Title: CAP-Gly domain containing linker protein 1 (CLIP1) in Macaca fascicularis [A0A2K5VIS5]

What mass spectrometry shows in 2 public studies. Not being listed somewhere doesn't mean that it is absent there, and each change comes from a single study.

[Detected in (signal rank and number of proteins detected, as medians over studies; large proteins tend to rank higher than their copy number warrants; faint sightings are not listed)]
* cerebral cortex — no. 1500 of 5300 (1 study)
* spinal cord — no. 2100 of 5200 (1 study)

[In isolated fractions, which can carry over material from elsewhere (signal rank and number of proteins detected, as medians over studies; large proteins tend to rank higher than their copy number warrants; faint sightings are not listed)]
* cerebral cortex, synaptosomes — no. 1700 of 7900 (1 study)